Pseudomonas putida PP_4173, Histidine kinase

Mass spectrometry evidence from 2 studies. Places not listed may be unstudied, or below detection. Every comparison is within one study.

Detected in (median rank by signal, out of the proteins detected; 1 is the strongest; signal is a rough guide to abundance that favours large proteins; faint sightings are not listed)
cultured cells: rank 2000 of 3200 (2 studies, 1800 to 2200)

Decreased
Pseudomonas putida KT2440 cells in early exponential growth; 30 mM NaF vs no NaF in PP_3125 deletion: 1.9-fold (n=3)
Pseudomonas putida KT2440 cells in early exponential growth; 0.2 mM NaF vs no NaF in crcB deletion: 1.6-fold (n=3)